== Metabolites in culture supernatant of Streptomyces sp. OV198 from Populus grown in R2A ==

A Streptomyces isolate from Populus was grown in R2A broth. This low-nutrient medium is prepared from yeast extract, peptone, casamino acids, glucose, starch and pyruvate. Supernatant extracts in aqueous methanol were profiled by reversed-phase LC-MS/MS in positive mode, with compounds identified by matching fragment spectra to reference libraries.

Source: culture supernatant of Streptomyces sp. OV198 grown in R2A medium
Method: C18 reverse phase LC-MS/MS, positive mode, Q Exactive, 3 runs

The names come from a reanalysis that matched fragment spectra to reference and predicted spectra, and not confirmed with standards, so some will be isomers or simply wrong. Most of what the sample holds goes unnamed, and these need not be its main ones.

metabolite,runs identified in
Cyclo(Trp-Pro),3/3
Deferoxamine,3/3
Deferrioxamine E,3/3
Dehydroxynocardamine,3/3

Streptomycetes commonly secrete desferrioxamine siderophores to acquire iron. This isolate's supernatant matched deferoxamine (desferrioxamine B), the macrocyclic desferrioxamine E and dehydroxynocardamine. Cyclo(Trp-Pro), or brevianamide F, is a diketopiperazine that may be a microbial product or partly derived from peptone.